**Gallus gallus BIRC6 Baculoviral IAP repeat containing 6 [A0A8V0XP61]**

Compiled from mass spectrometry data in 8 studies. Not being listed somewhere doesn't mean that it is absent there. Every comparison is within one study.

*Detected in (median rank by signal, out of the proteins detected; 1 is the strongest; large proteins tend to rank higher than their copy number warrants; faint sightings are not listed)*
- bursa of Fabricius (Gallus gallus with Reticuloendotheliosis virus) [#310 of 5600 (1 study)]
- DT40 cells [#1200 of 5100 (2 studies, 960 to 1400)]
- embryonic fibroblasts [#1400 of 2300 (1 study)]
- chondrogenic micromass culture [#3000 of 5900 (1 study)]
- brain [#3200 of 6300 (1 study)]
- midbrain [#3200 of 5800 (1 study)]

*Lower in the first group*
- chondrogenic micromass cultures from chicken embryonic limb bud chondroprogenitor cells; day 15 vs day 1 of chondrogenic culture: 2x (n=3)

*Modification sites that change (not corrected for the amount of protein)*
- S1122 phosphorylation (F1NLF6): chicken embryos (blastoderm); 4 h incubation at 37.8 °C vs diapause: 1.4x lower (n=3)